## DNA-directed primase/polymerase protein (PRIMPOL) in Homo sapiens [Q96LW4]

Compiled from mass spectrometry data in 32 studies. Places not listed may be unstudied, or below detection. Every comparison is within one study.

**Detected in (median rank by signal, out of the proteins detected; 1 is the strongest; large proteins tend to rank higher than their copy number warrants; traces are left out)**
- LP-1 cells  rank 920 of 8100 (1 study)
- OPM-2 cells  rank 1800 of 8100 (1 study)
- renal proximal tubular epithelial cells  rank 2400 of 7500 (1 study)
- renal proximal tubular epithelial cells (Homo sapiens with BK polyomavirus)  rank 2500 of 7500 (1 study)
- urothelial cells  rank 2600 of 7500 (1 study)
- urothelial cells (Homo sapiens with BK polyomavirus)  rank 2700 of 7500 (1 study)
- K562 cells  rank 3800 of 7100 (2 studies, 2100 to 5500)
- peripheral blood leukemia cells  rank 3600 of 5600 (1 study)
- BT-549 cells  rank 5200 of 7500 (1 study)
- Merkel cell carcinoma xenograft tumor (Homo sapiens with Mus musculus)  rank 6300 of 11000 (1 study)
- D283 Med cells  rank 6300 of 9600 (1 study)

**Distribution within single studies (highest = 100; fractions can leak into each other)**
- CAL-51 cells 100, HCC38 cells 76, SUM149PT cells 75, T47D cells 67, down to MCF7 cells 56

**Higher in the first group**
- human A431 epidermoid carcinoma cells; gefitinib (48 h) vs untreated, both with BCL6 siRNA: 1.3-fold (n=3)
- primary B cells isolated from human peripheral blood and cultured; EBV infection (4 days) vs uninfected: 1.7-fold (n=3)
- primary B cells isolated from human peripheral blood and cultured; EBV infection (7 days) vs uninfected: 1.7-fold (n=3)
- human HEK293T cells; miR-34a vs negative control siRNA: 1.3-fold (n=5)
- human HEK293T cells; abasic-modified miR-34a vs negative control siRNA: 1.3-fold (n=5)
- H9 human embryonic stem cells differentiating into induced neurons by NGN2 induction; day 1 vs day 0 of neuronal differentiation: 1.9-fold (n=2)
- H9 human embryonic stem cells differentiating into induced neurons by NGN2 induction; day 2 vs day 0 of neuronal differentiation: 2.7-fold (n=2)
- H9 human embryonic stem cells differentiating into induced neurons by NGN2 induction; day 4 vs day 0 of neuronal differentiation: 2.9-fold (n=2)
- H9 human embryonic stem cells differentiating into induced neurons by NGN2 induction; day 6 vs day 0 of neuronal differentiation: 3-fold (n=2); this study has 3 more such comparisons
- human MCF7 breast cancer cells; long-term estrogen-deprived (LTED) vs parental, both serum-starved and unstimulated: 1.8-fold (n=3)

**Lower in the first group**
- human 1BR3-hTERT immortalized fibroblasts; 6 Gy irradiation (48 h) vs untreated, in PBRM1 knockout cells: 2.3-fold (n=2)
- human Calu-3 lung adenocarcinoma cells; alpha variant SARS-CoV-2 (7 days) vs not infected: 1.5-fold (n=3)
- human HCT-116 colon cancer cells; CB039 (24 h) vs DMSO: 3.9-fold (n=4)
- human HCT-116 colon cancer cells; CB093 (24 h) vs DMSO: 3.1-fold (n=4)
- human K562 chronic myeloid leukemia cells and their imatinib-resistant derivative ImR; imatinib-resistant ImR vs parental K562, both drug-free: 1.5-fold (n=4)
- human LNCaP cells; compound T (48 h) vs DMSO: 2.5-fold (n=3)
- human MDA-MB-231 breast cancer cells; WEHI-092 (10 µM, 24 h) vs DMSO: 1.8-fold (n=5)
- human MDA-MB-231 breast cancer cells; WEHI-092 (24 h) vs DMSO: 1.8-fold (n=5)
- human PANC-1 pancreatic cancer cells; RMC-7977 (168 h) vs DMSO: 2-fold (n=3)
- human PaTu-8988T pancreatic cancer cells; 5 uM brequinar (24 h) vs DMSO: 1.6-fold (n=3)
- human PSN1 pancreatic cancer cells; JNJ-64619178 plus indisulam (96 h) vs DMSO: 2.1-fold (n=8)
- human SH-SY5Y neuroblastoma cells; differentiation for 10 days vs undifferentiated, wild type: 2.4-fold (n=3)
- human VL-17A cells (HepG2 derivative overexpressing alcohol dehydrogenase and CYP2E1); 100 mM ethanol for 48 h vs untreated: 1.5-fold (n=5)

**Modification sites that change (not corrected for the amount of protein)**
- S255 phosphorylation (Q96LW4): human A549 cells; HBSS starvation (1 h) vs fed DMEM: 4-fold higher (n=6)
- S255 phosphorylation (Q96LW4): human BL-2 Burkitt lymphoma cells; 30 min anti-IgM stimulation vs unstimulated, both with DMSO solvent: 1.7-fold higher (n=2)
- S255 phosphorylation (Q96LW4): human BT-474 cells; 10% serum (10 min) vs untreated: 1.7-fold lower (n=4)
- S255 phosphorylation (Q96LW4): human DLD-1 cells; 10% serum (10 min) vs untreated: 1.5-fold higher (n=4)
- S255 phosphorylation (Q96LW4): human HaCaT cells; 10% serum (10 min) vs untreated: 2-fold higher (n=4)
- S255 phosphorylation (Q96LW4): human Jurkat T cells; activation for 15 min vs unstimulated: 2.3-fold higher (n=3)
- S255 phosphorylation (Q96LW4): human MIA PaCa-2 pancreatic cancer cells; MRTX1257 (24 h) vs DMSO: 1.4-fold higher (n=4)
- S259 phosphorylation (Q96LW4): human BL-2 Burkitt lymphoma cells; 30 min anti-IgM stimulation vs unstimulated, both with DMSO solvent: 2.1-fold higher (n=2)
- S499 phosphorylation (Q96LW4): human 59M ovarian cancer cells; CT45 siRNA vs control siRNA, carboplatin: 3.3-fold lower (n=4)
- S499 phosphorylation (Q96LW4): human DLD-1 cells; 10% serum (10 min) vs untreated: 1.5-fold lower (n=4)
- S499 phosphorylation (Q96LW4): human RPE1 epithelial cells; DYRK1B-SFB overexpression (doxycycline, 36 h) vs DYRK1B control line: 3.3-fold lower (n=2)